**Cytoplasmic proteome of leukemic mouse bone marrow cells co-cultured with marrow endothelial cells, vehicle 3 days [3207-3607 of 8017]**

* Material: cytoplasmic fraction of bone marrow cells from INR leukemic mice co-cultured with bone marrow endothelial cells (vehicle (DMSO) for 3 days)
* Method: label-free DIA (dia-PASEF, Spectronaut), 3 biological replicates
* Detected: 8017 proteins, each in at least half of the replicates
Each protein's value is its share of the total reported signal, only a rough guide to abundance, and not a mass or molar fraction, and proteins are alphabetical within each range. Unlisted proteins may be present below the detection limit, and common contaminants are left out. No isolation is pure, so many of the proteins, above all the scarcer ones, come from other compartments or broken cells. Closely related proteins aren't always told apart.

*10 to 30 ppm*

| Gene name | Protein |
| --- | --- |
| Aatk | Serine/threonine-protein kinase LMTK1 |
| Abhd4 | (Lyso)-N-acylphosphatidylethanolamine lipase |
| Acaa1a | 3-ketoacyl-CoA thiolase A, peroxisomal |
| Acadm | Medium-chain specific acyl-CoA dehydrogenase, mitochondrial |
| Acsl4 | Long-chain-fatty-acid--CoA ligase 4 |
| Adam10 | Disintegrin and metalloproteinase domain-containing protein 10 |
| Afap1l1 | Actin filament-associated protein 1-like 1 |
| Afdn | Afadin |
| Aftph | Aftiphilin |
| Aim2 | Interferon-inducible protein AIM2 |
| Akirin2 | Akirin-2 |
| Akt1s1 | Proline-rich AKT1 substrate 1 |
| Aldh18a1 | Delta-1-pyrroline-5-carboxylate synthase |
| Alpl | Alkaline phosphatase, tissue-nonspecific isozyme |
| Arfgap1 | ADP-ribosylation factor GTPase-activating protein 1 |
| Arhgap31 | Rho GTPase-activating protein 31 |
| Arpc1a | Actin-related protein 2/3 complex subunit 1A |
| Arr3 | Arrestin-C |
| Asah2 | Neutral ceramidase |
| Asap1 | Arf-GAP with SH3 domain, ANK repeat and PH domain-containing protein 1 |
| Asnsd1 | Asparagine synthetase domain-containing protein 1 |
| Atg101 | Autophagy-related protein 101 |
| Atg14 | Beclin 1-associated autophagy-related key regulator |
| Atp5f1d | ATP synthase F(1) complex subunit delta, mitochondrial |
| Atp5mf | ATP synthase F(0) complex subunit f, mitochondrial |
| Atp5po | ATP synthase peripheral stalk subunit OSCP, mitochondrial |
| Bag4 | BAG family molecular chaperone regulator 4 |
| Bcas3 | BCAS3 microtubule associated cell migration factor |
| Bcat2 | Branched-chain-amino-acid aminotransferase, mitochondrial |
| Bcl7a | B-cell CLL/lymphoma 7 protein family member A |
| Bloc1s1 | Biogenesis of lysosome-related organelles complex 1 subunit 1 |
| Bloc1s6 | Biogenesis of lysosome-related organelles complex 1 subunit 6 |
| Borcs5 | BLOC-1-related complex subunit 5 |
| Bud31 | Protein BUD31 homolog |
| Camkk2 | Calcium/calmodulin-dependent protein kinase kinase 2 |
| Cat | Catalase |
| Ccm2 | Cerebral cavernous malformations protein 2 homolog |
| Ccnb1 | G2/mitotic-specific cyclin-B1 |
| Ccnh | Cyclin-H |
| Ccz1 | Vacuolar fusion protein CCZ1 homolog |
| Cdan1 | Codanin-1 |
| Cdc27 | Cell division cycle protein 27 homolog |
| Cdc37l1 | Hsp90 co-chaperone Cdc37-like 1 |
| Cdc42bpg | Serine/threonine-protein kinase MRCK gamma |
| Cdh13 | Cadherin-13 |
| Cenpv | Centromere protein V |
| Cep20 | Centrosomal protein 20 |
| Cfl2 | Cofilin-2 |
| Chaf1b | Chromatin assembly factor 1 subunit B |
| Chmp5 | Charged multivesicular body protein 5 |
| Chmp7 | Charged multivesicular body protein 7 |
| Chp1 | Calcineurin B homologous protein 1 |
| Chrac1 | Chromatin accessibility complex protein 1 |
| Chtf18 | Chromosome transmission fidelity protein 18 homolog |
| Chtop | Chromatin target of PRMT1 protein |
| Ckap4 | Cytoskeleton-associated protein 4 |
| Clip2 | CAP-Gly domain-containing linker protein 2 |
| Clpp | ATP-dependent Clp protease proteolytic subunit, mitochondrial |
| Cmtm7 | CKLF-like MARVEL transmembrane domain-containing protein 7 |
| Commd1 | COMM domain-containing protein 1 |
| Commd7 | COMM domain-containing protein 7 |
| Commd8 | COMM domain-containing protein 8 |
| Commd9 | COMM domain-containing protein 9 |
| Cops7b | COP9 signalosome complex subunit 7b |
| Cox5a | Cytochrome c oxidase subunit 5A, mitochondrial |
| Cr1l | Complement component receptor 1-like protein |
| Crtc2 | CREB-regulated transcription coactivator 2 |
| Ctnnb1 | Catenin beta-1 |
| Cuedc2 | CUE domain-containing protein 2 |
| Cyb5b | Cytochrome b5 type B |
| Cyld | Ubiquitin carboxyl-terminal hydrolase CYLD |
| Dab2ip | Disabled homolog 2-interacting protein |
| Dad1 | Dolichyl-diphosphooligosaccharide--protein glycosyltransferase subunit DAD1 |
| Dcaf11 | DDB1- and CUL4-associated factor 11 |
| Ddhd2 | Triacylglycerol hydrolase DDHD2 |
| Ddx31 | ATP-dependent DNA helicase DDX31 |
| Dennd5a | DENN domain-containing protein 5A |
| Depdc5 | GATOR1 complex protein DEPDC5 |
| Desi1 | Desumoylating isopeptidase 1 |
| Diablo | Diablo IAP-binding mitochondrial protein |
| Diaph2 | Protein diaphanous homolog 2 |
| Dicer1 | Endoribonuclease Dicer |
| Dido1 | Death-inducer obliterator 1 |
| Dlg1 | Disks large homolog 1 |
| Dlgap5 | Disks large-associated protein 5 |
| Dnajc17 | DnaJ homolog subfamily C member 17 |
| Dnase2 | Deoxyribonuclease-2-alpha |
| Dock1 | Dedicator of cytokinesis protein 1 |
| Dph2 | 2-(3-amino-3-carboxypropyl)histidine synthase subunit 2 |
| Dpp8 | Dipeptidyl peptidase 8 |
| Dsn1 | Kinetochore-associated protein DSN1 homolog |
| Dtd2 | D-aminoacyl-tRNA deacylase 2 |
| Dtnbp1 | Dysbindin |
| Dusp12 | Dual specificity protein phosphatase 12 |
| Dusp23 | Dual specificity protein phosphatase 23 |
| E2f4 | Transcription factor E2F4 |
| Eef1akmt1 | EEF1A lysine methyltransferase 1 |
| Eef2k | Eukaryotic elongation factor 2 kinase |
| Eef2kmt | Protein-lysine N-methyltransferase EEF2KMT |
| Eif2ak4 | eIF-2-alpha kinase GCN2 |
| Eif4ebp1 | Eukaryotic translation initiation factor 4E-binding protein 1 |
| Eml3 | Echinoderm microtubule-associated protein-like 3 |
| Engase | Cytosolic endo-beta-N-acetylglucosaminidase |
| Ensa | Alpha-endosulfine |
| Erc1 | ELKS/Rab6-interacting/CAST family member 1 |
| Eri3 | ERI1 exoribonuclease 3 |
| Esam | Endothelial cell-selective adhesion molecule |
| Fer | Tyrosine-protein kinase Fer |
| Fig4 | Polyphosphoinositide phosphatase |
| Fignl1 | Fidgetin-like protein 1 |
| Fis1 | Mitochondrial fission 1 protein |
| Fnbp4 | Formin-binding protein 4 |
| Foxo3 | Forkhead box protein O3 |
| Fscn1 | Fascin |
| Gabarapl2 | Gamma-aminobutyric acid receptor-associated protein-like 2 |
| Galt | Galactose-1-phosphate uridylyltransferase |
| Gamt | Guanidinoacetate N-methyltransferase |
| Gemin2 | Gem-associated protein 2 |
| Gfod1 | Glucose-fructose oxidoreductase domain-containing protein 1 |
| Gimap1 | GTPase IMAP family member 1 |
| Glg1 | Golgi apparatus protein 1 |
| Glipr2 | Golgi-associated plant pathogenesis-related protein 1 |
| Glul | Glutamine synthetase |
| Gm12250 | Interferon-gamma-inducible GTPase 10 |
| Gna11 | Guanine nucleotide-binding protein subunit alpha-11 |
| Gna13 | Guanine nucleotide-binding protein subunit alpha-13 |
| Golph3l | Golgi phosphoprotein 3-like |
| Gpatch8 | G patch domain-containing protein 8 |
| Gpnmb | Transmembrane glycoprotein NMB |
| Gpsm1 | G-protein-signaling modulator 1 |
| Gstcd | Glutathione S-transferase C-terminal domain-containing protein |
| Gstm4 | Glutathione S-transferase Mu 4 |
| Gstt2 | Glutathione S-transferase theta-2 |
| Gtf3c1 | General transcription factor 3C polypeptide 1 |
| Gtf3c4 | General transcription factor 3C polypeptide 4 |
| Guk1 | Guanylate kinase |
| H2ac21 | Histone H2A type 2-B |
| Hadha | Trifunctional enzyme subunit alpha, mitochondrial |
| Haghl | Hydroxyacylglutathione hydrolase-like protein |
| Haus7 | HAUS augmin-like complex subunit 7 |
| Haus8 | HAUS augmin-like complex subunit 8 |
| Hemk2 | Methyltransferase HEMK2 |
| Hexim1 | Protein HEXIM1 |
| Hibadh | 3-hydroxyisobutyrate dehydrogenase, mitochondrial |
| Hip1r | Huntingtin-interacting protein 1-related protein |
| Hmga1 | High mobility group protein HMG-I/HMG-Y |
| Hmgcl | Hydroxymethylglutaryl-CoA lyase, mitochondrial |
| Hmgn5 | High mobility group nucleosome-binding domain-containing protein 5 |
| Homer3 | Homer protein homolog 3 |
| Hook2 | Protein Hook homolog 2 |
| Hoxb9 | Homeobox protein Hox-B9 |
| Hps5 | BLOC-2 complex member HPS5 |
| Hps6 | BLOC-2 complex member HPS6 |
| Hsd17b4 | Peroxisomal multifunctional enzyme type 2 |
| Htra2 | Serine protease HTRA2, mitochondrial |
| Icam1 | Intercellular adhesion molecule 1 |
| Idh3g | Isocitrate dehydrogenase [NAD] subunit gamma 1, mitochondrial |
| Ints10 | Integrator complex subunit 10 |
| IntS13 | Integrator complex subunit 13 |
| Ints3 | Integrator complex subunit 3 |
| Ints7 | Integrator complex subunit 7 |
| Ireb2 | Iron-responsive element-binding protein 2 |
| Isg20 | Interferon-stimulated gene 20 kDa protein |
| Itga7 | Integrin alpha-7 |
| Ivd | Isovaleryl-CoA dehydrogenase, mitochondrial |
| Kank2 | KN motif and ankyrin repeat domain-containing protein 2 |
| Kdm4b | Lysine-specific demethylase 4B |
| Kif13a | Kinesin-like protein KIF13A |
| Kif1b | Kinesin-like protein KIF1B |
| Kif21b | Kinesin-like protein KIF21B |
| Ksr1 | Kinase suppressor of Ras 1 |
| Lamtor2 | Ragulator complex protein LAMTOR2 |
| Ldlr | Low-density lipoprotein receptor |
| Lhpp | Phospholysine phosphohistidine inorganic pyrophosphate phosphatase |
| Lmnb2 | Lamin-B2 |
| Lrrk1 | Leucine-rich repeat serine/threonine-protein kinase 1 |
| Madd | MAP kinase-activating death domain protein |
| Man1a1 | Mannosyl-oligosaccharide 1,2-alpha-mannosidase IA |
| Manf | Mesencephalic astrocyte-derived neurotrophic factor |
| Map3k1 | Mitogen-activated protein kinase kinase kinase 1 |
| Map3k2 | Mitogen-activated protein kinase kinase kinase 2 |
| Map3k7 | Mitogen-activated protein kinase kinase kinase 7 |
| Mapk8 | Mitogen-activated protein kinase 8 |
| Marf1 | Meiosis regulator and mRNA stability factor 1 |
| Mast3 | Microtubule-associated serine/threonine-protein kinase 3 |
| Mavs | Mitochondrial antiviral-signaling protein |
| Mbnl3 | Muscleblind-like protein 3 |
| Mcfd2 | Multiple coagulation factor deficiency protein 2 homolog |
| Med20 | Mediator of RNA polymerase II transcription subunit 20 |
| Med22 | Mediator of RNA polymerase II transcription subunit 22 |
| Mettl6 | tRNA N(3)-cytidine methyltransferase METTL6 |
| Micall2 | MICAL-like protein 2 |
| Mien1 | Migration and invasion enhancer 1 |
| Mios | GATOR2 complex protein MIOS |
| Mix23 | Protein MIX23 |
| Mlf2 | Myeloid leukemia factor 2 |
| Mphosph6 | M-phase phosphoprotein 6 |
| Mrpl22 | Large ribosomal subunit protein uL22m |
| Mrtfb | Myocardin-related transcription factor B |
| Mtdh | Protein LYRIC |
| Mthfd1l | Monofunctional C1-tetrahydrofolate synthase, mitochondrial |
| Mtmr14 | Phosphatidylinositol-3,5-bisphosphate 3-phosphatase MTMR14 |
| Mtmr6 | Phosphatidylinositol-3,5-bisphosphate 3-phosphatase MTMR6 |
| Mtmr9 | Myotubularin-related protein 9 |
| Mtr | Methionine synthase |
| Mtss1 | Protein MTSS 1 |
| Myef2 | Myelin expression factor 2 |
| Myo7a | Unconventional myosin-VIIa |
| Mzt2 | Mitotic-spindle organizing protein 2 |
| Nadsyn1 | Glutamine-dependent NAD(+) synthetase |
| Naf1 | H/ACA ribonucleoprotein complex non-core subunit NAF1 |
| Nat9 | Alpha/beta-tubulin-N-acetyltransferase 9 |
| Ncdn | Neurochondrin |
| Ncoa3 | Nuclear receptor coactivator 3 |
| Nfatc1 | Nuclear factor of activated T-cells, cytoplasmic 1 |
| Nfyb | Nuclear transcription factor Y subunit beta |
| Nkiras2 | NF-kappa-B inhibitor-interacting Ras-like protein 2 |
| Nop14 | Nucleolar protein 14 |
| Npc1 | NPC intracellular cholesterol transporter 1 |
| Npc2 | NPC intracellular cholesterol transporter 2 |
| Nr2c1 | Nuclear receptor subfamily 2 group C member 1 |
| Nudt19 | Acyl-coenzyme A diphosphatase NUDT19 |
| Nup188 | Nucleoporin NUP188 |
| Nup43 | Nucleoporin Nup43 |
| Ocrl | Inositol polyphosphate 5-phosphatase OCRL |
| Ogfod1 | Prolyl 3-hydroxylase OGFOD1 |
| Osbpl11 | Oxysterol-binding protein-related protein 11 |
| Pafah2 | Platelet-activating factor acetylhydrolase 2, cytoplasmic |
| Palld | Palladin |
| Pank2 | Pantothenate kinase 2, mitochondrial |
| Pank4 | 4'-phosphopantetheine phosphatase |
| Parp12 | Protein mono-ADP-ribosyltransferase PARP12 |
| Pask | PAS domain-containing serine/threonine-protein kinase |
| Pbrm1 | Protein polybromo-1 |
| Pcif1 | mRNA (2'-O-methyladenosine-N(6)-)-methyltransferase |
| Pcm1 | Pericentriolar material 1 protein |
| Pdzd8 | PDZ domain-containing protein 8 |
| Pex5 | Peroxisomal targeting signal 1 receptor |
| Pgrmc1 | Membrane-associated progesterone receptor component 1 |
| Phax | Phosphorylated adapter RNA export protein |
| Phb1 | Prohibitin 1 |
| Phb2 | Prohibitin-2 |
| Phf8 | Histone lysine demethylase PHF8 |
| Phkg2 | Phosphorylase b kinase gamma catalytic chain, liver/testis isoform |
| Phrf1 | PHD and RING finger domain-containing protein 1 |
| Phykpl | 5-phosphohydroxy-L-lysine phospho-lyase |
| Pik3c2a | Phosphatidylinositol 4-phosphate 3-kinase C2 domain-containing subunit alpha |
| Pik3cd | Phosphatidylinositol 4,5-bisphosphate 3-kinase catalytic subunit delta isoform |
| Pip4k2b | Phosphatidylinositol 5-phosphate 4-kinase type-2 beta |
| Pithd1 | PITH domain-containing protein 1 |
| Pitpnm1 | Membrane-associated phosphatidylinositol transfer protein 1 |
| Plekha7 | Pleckstrin homology domain-containing family A member 7 |
| Plekhg5 | Pleckstrin homology domain-containing family G member 5 |
| Plod3 | Multifunctional procollagen lysine hydroxylase and glycosyltransferase LH3 |
| Polb | DNA polymerase beta |
| Pold4 | DNA polymerase delta subunit 4 |
| Pole2 | DNA polymerase epsilon subunit 2 |
| Pole4 | DNA polymerase epsilon subunit 4 |
| Polr1d | DNA-directed RNA polymerases I and III subunit RPAC2 |
| Polr1e | DNA-directed RNA polymerase I subunit RPA49 |
| Polr1f | DNA-directed RNA polymerase I subunit RPA43 |
| Polr1g | DNA-directed RNA polymerase I subunit RPA34 |
| Polr2i | DNA-directed RNA polymerase II subunit RPB9 |
| Polr2m | DNA-directed RNA polymerase II subunit GRINL1A |
| Polr3b | DNA-directed RNA polymerase III subunit RPC2 |
| Polr3f | DNA-directed RNA polymerase III subunit RPC6 |
| Ppan | Suppressor of SWI4 1 homolog |
| Ppp1r35 | Protein phosphatase 1 regulatory subunit 35 |
| Prkd3 | Serine/threonine-protein kinase D3 |
| Prkdc | DNA-dependent protein kinase catalytic subunit |
| Prmt9 | Protein arginine N-methyltransferase 9 |
| Prxl2b | Prostamide/prostaglandin F synthase |
| Pyhin1 | Pyrin and HIN domain-containing protein 1 |
| Q9CRC3 | UPF0235 protein C15orf40 homolog |
| Rab11fip5 | Rab11 family-interacting protein 5 |
| Rab32 | Ras-related protein Rab-32 |
| Rab3gap1 | Rab3 GTPase-activating protein catalytic subunit |
| Rabgef1 | Rab5 GDP/GTP exchange factor |
| Rabif | Guanine nucleotide exchange factor MSS4 |
| Rad1 | Cell cycle checkpoint protein RAD1 |
| Rad21 | Double-strand-break repair protein rad21 homolog |
| Ralbp1 | RalA-binding protein 1 |
| Rbm22 | Pre-mRNA-splicing factor RBM22 |
| Rbm33 | RNA-binding protein 33 |
| Rbm42 | RNA-binding protein 42 |
| Rbms2 | RNA-binding motif, single-stranded-interacting protein 2 |
| Rdh11 | Retinol dehydrogenase 11 |
| Recql | ATP-dependent DNA helicase Q1 |
| Relch | RAB11-binding protein RELCH |
| Rictor | Rapamycin-insensitive companion of mTOR |
| Rif1 | Telomere-associated protein RIF1 |
| Riok1 | Serine/threonine-protein kinase RIO1 |
| Rnaset2a/Rnaset2b | Ribonuclease T2-A |
| Rps19bp1 | Active regulator of SIRT1 |
| Rps6ka4 | Ribosomal protein S6 kinase alpha-4 |
| Rpusd2 | Pseudouridylate synthase RPUSD2 |
| Rrp9 | U3 small nucleolar RNA-interacting protein 2 |
| Safb | Scaffold attachment factor B1 |
| Scamp3 | Secretory carrier-associated membrane protein 3 |
| Scyl2 | SCY1-like protein 2 |
| Sdf4 | 45 kDa calcium-binding protein |
| Seh1l | Nucleoporin SEH1 |
| Sell | L-selectin |
| Serf2 | Small EDRK-rich factor 2 |
| Sergef | Secretion-regulating guanine nucleotide exchange factor |
| Sfswap | Splicing factor, suppressor of white-apricot homolog |
| Sh2b2 | SH2B adapter protein 2 |
| Sh2d1b | SH2 domain-containing protein 1B |
| Sh2d5 | SH2 domain-containing protein 5 |
| Sirt1 | NAD-dependent protein deacetylase sirtuin-1 |
| Slc2a1 | Solute carrier family 2, facilitated glucose transporter member 1 |
| Slc7a1 | High affinity cationic amino acid transporter 1 |
| Slfn5 | Schlafen family member 5 |
| Smarcc2 | SWI/SNF complex subunit SMARCC2 |
| Smg6 | Telomerase-binding protein EST1A |
| Smg7 | Nonsense-mediated mRNA decay factor SMG7 |
| Snap23 | Synaptosomal-associated protein 23 |
| Sncg | Gamma-synuclein |
| Sorbs2 | Sorbin and SH3 domain-containing protein 2 |
| Sort1 | Sortilin |
| Sos1 | Son of sevenless homolog 1 |
| Sparc | SPARC |
| Sphk2 | Sphingosine kinase 2 |
| Srpk2 | SRSF protein kinase 2 |
| Ssna1 | Microtubule nucleation factor SSNA1 |
| Stambp | STAM-binding protein |
| Stard5 | StAR-related lipid transfer protein 5 |
| Steap3 | Metalloreductase STEAP3 |
| Steep1 | STING ER exit protein |
| Stk10 | Serine/threonine-protein kinase 10 |
| Strn3 | Striatin-3 |
| Stx5 | Syntaxin-5 |
| Stxbp1 | Syntaxin-binding protein 1 |
| Sucla2 | Succinate--CoA ligase [ADP-forming] subunit beta, mitochondrial |
| Suclg1 | Succinate--CoA ligase [ADP/GDP-forming] subunit alpha, mitochondrial |
| Sumo2 | Small ubiquitin-related modifier 2 |
| Synj2 | Synaptojanin-2 |
| Synrg | Synergin gamma |
| Tab2 | TGF-beta-activated kinase 1 and MAP3K7-binding protein 2 |
| Taf9 | Transcription initiation factor TFIID subunit 9 |
| Tarbp2 | RISC-loading complex subunit TARBP2 |
| Tbc1d10c | Carabin |
| Tbc1d2 | TBC1 domain family member 2A |
| Tbc1d2b | TBC1 domain family member 2B |
| Tbck | TBC domain-containing protein kinase-like protein |
| Tbl1x | F-box-like/WD repeat-containing protein TBL1X |
| Tdg | G/T mismatch-specific thymine DNA glycosylase |
| Tdrd7 | Tudor domain-containing protein 7 |
| Tex2 | Testis-expressed protein 2 |
| Tex30 | Testis-expressed protein 30 |
| Thoc2 | THO complex subunit 2 |
| Tiam1 | Rho guanine nucleotide exchange factor TIAM1 |
| Tjap1 | Tight junction-associated protein 1 |
| Tma16 | Translation machinery-associated protein 16 |
| Tmco6 | Transmembrane and coiled-coil domain-containing protein 6 |
| Tmem19 | Transmembrane protein 19 |
| Tmem263 | Transmembrane protein 263 |
| Tnip1 | TNFAIP3-interacting protein 1 |
| Toe1 | Target of EGR1 protein 1 |
| Tom1l2 | TOM1-like protein 2 |
| Trappc10 | Trafficking protein particle complex subunit 10 |
| Trim14 | Tripartite motif-containing protein 14 |
| Triobp | TRIO and F-actin-binding protein |
| Trip4 | Activating signal cointegrator 1 |
| Trir | Telomerase RNA component interacting RNase |
| Trmt11 | tRNA (guanine(10)-N(2))-methyltransferase TRMT11 |
| Tspan3 | Tetraspanin-3 |
| Ttc4 | Tetratricopeptide repeat protein 4 |
| Tut7 | Terminal uridylyltransferase 7 |
| Ube2f | NEDD8-conjugating enzyme UBE2F |
| Ube2l6 | Ubiquitin/ISG15-conjugating enzyme E2 L6 |
| Ube2t | Ubiquitin-conjugating enzyme E2 T |
| Ubr1 | E3 ubiquitin-protein ligase UBR1 |
| Unk | RING finger protein unkempt homolog |
| Urgcp | Up-regulator of cell proliferation |
| Usp22 | Ubiquitin carboxyl-terminal hydrolase 22 |
| Usp34 | Ubiquitin carboxyl-terminal hydrolase 34 |
| Utp25 | U3 small nucleolar RNA-associated protein 25 homolog |
| Utp6 | U3 small nucleolar RNA-associated protein 6 homolog |
| Vamp7 | Vesicle-associated membrane protein 7 |
| Vdac1 | Non-selective voltage-gated ion channel VDAC1 |
| Vldlr | Very low-density lipoprotein receptor |
| Vps37b | Vacuolar protein sorting-associated protein 37B |
| Wapl | Wings apart-like protein homolog |
| Washc1 | WASH complex subunit 1 |
| Washc3 | WASH complex subunit 3 |
| Washc4 | WASH complex subunit 4 |
| Wdr43 | WD repeat-containing protein 43 |
| Wdr45 | WD repeat domain phosphoinositide-interacting protein 4 |
| Wdr7 | WD repeat-containing protein 7 |
| Wipi1 | WD repeat domain phosphoinositide-interacting protein 1 |
| Wtap | Pre-mRNA-splicing regulator WTAP |
| Xrcc4 | DNA repair protein XRCC4 |
| Ypel5 | Protein yippee-like 5 |
| Zc3hc1 | Zinc finger C3HC-type protein 1 |
| Zfand5 | AN1-type zinc finger protein 5 |
| Zfp36l2 | mRNA decay activator protein ZFP36L2 |
| Zmym2 | Zinc finger MYM-type protein 2 |
| Znf598 | E3 ubiquitin-protein ligase ZNF598 |
| Znfx1 | NFX1-type zinc finger-containing protein 1 |
| Zzef1 | Zinc finger ZZ-type and EF-hand domain-containing protein 1 |